Slc19a3 Thiamine transporter 2 in Mus musculus

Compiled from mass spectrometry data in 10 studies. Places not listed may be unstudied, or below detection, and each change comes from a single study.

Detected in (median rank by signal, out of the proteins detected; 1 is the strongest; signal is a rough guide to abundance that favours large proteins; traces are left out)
* cerebral microvessels — rank 1500 of 2300 (1 study)
* brain endothelial cells — rank 2500 of 4900 (2 studies)
* kidney — rank 3100 of 6600 (5 studies, 2600 to 5600)

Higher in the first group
* 8-cell embryo vs 4-cell embryo, in mouse oocytes and preimplantation embryos: 3x (n=3)
* 4 weeks vs 1 week of age, in kidney of C57BL/6J mice: 4.2x (n=10)
* late 2-cell embryo vs late 1-cell embryo, in mouse oocytes and preimplantation embryos: quantified only in late 2-cell (n=3)

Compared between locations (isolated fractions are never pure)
* isolated brain endothelial cells vs full brain tissue, in Mus musculus: quantified only in Brain endothelial cells (n=4)
* kidney vs brain, in Mus musculus: 4.9x higher (n=2)